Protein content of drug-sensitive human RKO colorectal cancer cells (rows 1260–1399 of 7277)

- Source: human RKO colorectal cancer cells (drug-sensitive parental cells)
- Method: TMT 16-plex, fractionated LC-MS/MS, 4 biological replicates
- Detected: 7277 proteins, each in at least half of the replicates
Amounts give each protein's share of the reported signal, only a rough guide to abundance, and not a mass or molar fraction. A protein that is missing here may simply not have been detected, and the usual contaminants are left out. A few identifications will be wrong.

gene	name	share (ppm)
HMGN2	Non-histone chromosomal protein HMG-17	150
KIF11	Kinesin-like protein KIF11	150
SLC25A22	Mitochondrial glutamate carrier 1	150
GOLGA4	Golgin subfamily A member 4	150
UFL1	E3 UFM1-protein ligase 1	150
RPL37A	Large ribosomal subunit protein eL43	150
PSMD9	26S proteasome non-ATPase regulatory subunit 9	150
CISD2	CDGSH iron-sulfur domain-containing protein 2	150
CAPNS1	Calpain small subunit 1	150
UBXN4	UBX domain-containing protein 4	150
CYP51A1	Lanosterol 14-alpha demethylase	150
H1-4	Histone H1.4	150
RBBP6	E3 ubiquitin-protein ligase RBBP6	150
KRI1	Protein KRI1 homolog	150
AK3	GTP:AMP phosphotransferase AK3, mitochondrial	150
PTCD3	Small ribosomal subunit protein mS39	150
FKBP15	FK506-binding protein 15	150
TPP1	Tripeptidyl-peptidase 1	150
DDX47	Probable ATP-dependent RNA helicase DDX47	150
SF3A2	Splicing factor 3A subunit 2	150
NCBP2	Nuclear cap-binding protein subunit 2	150
PHF6	PHD finger protein 6	150
SAFB2	Scaffold attachment factor B2	150
DDX10	Probable ATP-dependent RNA helicase DDX10	150
LIG1	DNA ligase 1	150
ZFR	Zinc finger RNA-binding protein	150
ABCD3	ATP-binding cassette sub-family D member 3	150
LSM4	U6 snRNA-associated Sm-like protein LSm4	150
MYG1	MYG1 exonuclease	150
PREP	Prolyl endopeptidase	140
UFC1	Ubiquitin-fold modifier-conjugating enzyme 1	140
PDLIM7	PDZ and LIM domain protein 7	140
HTATSF1	17S U2 SnRNP complex component HTATSF1	140
MOV10	Helicase MOV-10	140
SDCBP	Syntenin-1	140
GALE	UDP-glucose 4-epimerase	140
COMT	Catechol O-methyltransferase	140
CALB2	Calretinin	140
BRD4	Bromodomain-containing protein 4	140
CTR9	RNA polymerase-associated protein CTR9 homolog	140
LARP7	La-related protein 7	140
FAM83H	Protein FAM83H	140
YTHDF2	YTH domain-containing family protein 2	140
PAF1	RNA polymerase II-associated factor 1 homolog	140
GNB2	Guanine nucleotide-binding protein G(I)/G(S)/G(T) subunit beta-2	140
EIF2AK2	Interferon-induced, double-stranded RNA-activated protein kinase	140
GIGYF2	GRB10-interacting GYF protein 2	140
HMGCL	Hydroxymethylglutaryl-CoA lyase, mitochondrial	140
UBA2	SUMO-activating enzyme subunit 2	140
RASA1	Ras GTPase-activating protein 1	140
LARS2	Leucine--tRNA ligase, mitochondrial	140
ROCK1	Rho-associated protein kinase 1	140
UROD	Uroporphyrinogen decarboxylase	140
CCNT1	Cyclin-T1	140
MRPS2	Small ribosomal subunit protein uS2m	140
ACOT9	Acyl-coenzyme A thioesterase 9, mitochondrial	140
GNL3	Guanine nucleotide-binding protein-like 3	140
ATP5F1E	ATP synthase F(1) complex subunit epsilon, mitochondrial	140
ACBD3	Golgi resident protein GCP60	140
WBP11	WW domain-binding protein 11	140
ATP6V1C1	V-type proton ATPase subunit C 1	140
FLOT1	Flotillin-1	140
PSMA5	Proteasome subunit alpha type-5	140
XAB2	Pre-mRNA-splicing factor SYF1	140
PITPNB	Phosphatidylinositol transfer protein beta isoform	140
PLRG1	Pleiotropic regulator 1	140
NLN	Neurolysin, mitochondrial	140
MMUT	Methylmalonyl-CoA mutase, mitochondrial	140
RTRAF	RNA transcription, translation and transport factor protein	140
CC2D1A	Coiled-coil and C2 domain-containing protein 1A	140
WDHD1	WD repeat and HMG-box DNA-binding protein 1	140
RNF20	E3 ubiquitin-protein ligase BRE1A	140
CWC15	Spliceosome-associated protein CWC15 homolog	140
PFDN2	Prefoldin subunit 2	140
NACA	Nascent polypeptide-associated complex subunit alpha, muscle-specific form	140
SRP9	Signal recognition particle 9 kDa protein	140
GCDH	Glutaryl-CoA dehydrogenase, mitochondrial	140
USP39	Ubiquitin carboxyl-terminal hydrolase 39	140
AKR7A2	Aflatoxin B1 aldehyde reductase member 2	140
MRPL11	Large ribosomal subunit protein uL11m	140
DCAF13	DDB1- and CUL4-associated factor 13	140
MPST	3-mercaptopyruvate sulfurtransferase	140
NUP88	Nuclear pore complex protein Nup88	140
AP1G1	AP-1 complex subunit gamma-1	140
GLS	Glutaminase kidney isoform, mitochondrial	140
THOC2	THO complex subunit 2	140
SRSF10	Serine/arginine-rich splicing factor 10	140
CTNND1	Catenin delta-1	140
ADSL	Adenylosuccinate lyase	140
SEC23B	Protein transport protein Sec23B	140
RPL7L1	Ribosomal protein uL30-like	140
RBM34	RNA-binding protein 34	140
TMED9	Transmembrane emp24 domain-containing protein 9	140
ZC3H11A	Zinc finger CCCH domain-containing protein 11A	140
RBM4	RNA-binding protein 4	140
FIP1L1	Pre-mRNA 3'-end-processing factor FIP1	140
MTHFD2	Bifunctional methylenetetrahydrofolate dehydrogenase/cyclohydrolase, mitochondrial	140
FARSA	Phenylalanine--tRNA ligase alpha subunit	140
CSK	Tyrosine-protein kinase CSK	140
SNRPB2	U2 small nuclear ribonucleoprotein B''	140
RAB35	Ras-related protein Rab-35	140
APRT	Adenine phosphoribosyltransferase	140
PCM1	Pericentriolar material 1 protein	140
METAP1	Methionine aminopeptidase 1	130
CRNKL1	Crooked neck-like protein 1	130
SNRNP40	U5 small nuclear ribonucleoprotein 40 kDa protein	130
PITPNA	Phosphatidylinositol transfer protein alpha isoform	130
RIF1	Telomere-associated protein RIF1	130
DDX39A	ATP-dependent RNA helicase DDX39A	130
ACSL1	Long-chain-fatty-acid--CoA ligase 1	130
SFN	14-3-3 protein sigma	130
MTPAP	Poly(A) RNA polymerase, mitochondrial	130
RAE1	mRNA export factor RAE1	130
CHD1	Chromodomain-helicase-DNA-binding protein 1	130
TARS2	Threonine--tRNA ligase, mitochondrial	130
CNN3	Calponin-3	130
NELFB	Negative elongation factor B	130
C11orf98	Uncharacterized protein C11orf98	130
RNMT	mRNA cap guanine-N(7) methyltransferase	130
SNX5	Sorting nexin-5	130
USP10	Ubiquitin carboxyl-terminal hydrolase 10	130
POLR2E	DNA-directed RNA polymerases I, II, and III subunit RPABC1	130
BAZ1A	Bromodomain adjacent to zinc finger domain protein 1A	130
RFC2	Replication factor C subunit 2	130
STAU2	Double-stranded RNA-binding protein Staufen homolog 2	130
SEC23A	Protein transport protein Sec23A	130
GGCT	Gamma-glutamylcyclotransferase	130
SMCHD1	Structural maintenance of chromosomes flexible hinge domain-containing protein 1	130
PWP2	Periodic tryptophan protein 2 homolog	130
TRIM25	E3 ubiquitin/ISG15 ligase TRIM25	130
HECTD1	E3 ubiquitin-protein ligase HECTD1	130
LMAN2	Vesicular integral-membrane protein VIP36	130
GLRX	Glutaredoxin-1	130
BZW1	eIF5-mimic protein 2	130
SEC31A	Protein transport protein Sec31A	130
MAD2L1	Mitotic spindle assembly checkpoint protein MAD2A	130
MAGED2	Melanoma-associated antigen D2	130
S100A11	Protein S100-A11	130
SEC24C	Protein transport protein Sec24C	130
RPLP2	Large ribosomal subunit protein P2	130